## Danio rerio anp32a Acidic leucine-rich nuclear phosphoprotein 32 family member A

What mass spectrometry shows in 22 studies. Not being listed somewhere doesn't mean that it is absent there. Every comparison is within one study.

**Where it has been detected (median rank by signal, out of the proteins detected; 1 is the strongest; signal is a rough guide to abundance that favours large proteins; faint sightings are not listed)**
* retina [rank 37 of 1300 (1 study)]
* endothelial cells [rank 54 of 2000 (1 study)]
* brain [rank 70 of 800 (1 study)]
* embryo [rank 230 of 2700 (4 studies, 200 to 2100)]
* liver [rank 330 of 5200 (1 study)]
* larval trunk [rank 380 of 5700 (1 study)]
* atrium [rank 370 of 5300 (1 study)]
* tectum and habenula [rank 150 of 720 (1 study)]
* eye [rank 280 of 1700 (2 studies, 210 to 350)]
* ventricle [rank 520 of 5000 (1 study)]
* heart atrium [rank 220 of 830 (1 study)]
* telencephalon [rank 260 of 700 (1 study)]
* heart ventricle [rank 280 of 440 (1 study)]
* larva [rank 510 of 1300 (3 studies, 320 to 620)]
* heart [rank 610 of 1200 (1 study)]
* sperm [rank 1600 of 4700 (1 study)]
* gastrointestinal tract [rank 1000 of 1700 (1 study)]
* PAC2 cells [rank 2100 of 6400 (1 study)]